== NP_001244226.1 small ribosomal subunit protein eS10 in Gallus gallus ==

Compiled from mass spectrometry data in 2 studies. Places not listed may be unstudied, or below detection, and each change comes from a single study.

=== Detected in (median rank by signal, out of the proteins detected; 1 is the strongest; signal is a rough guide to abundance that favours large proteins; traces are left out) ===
egg tooth  rank 270 of 1400 (1 study)
upper beak epithelium  rank 300 of 1500 (1 study)
DF-1 cells (Gallus gallus with Infectious bursal disease virus)  rank 780 of 2900 (1 study)
DF-1 cells  rank 780 of 2800 (1 study)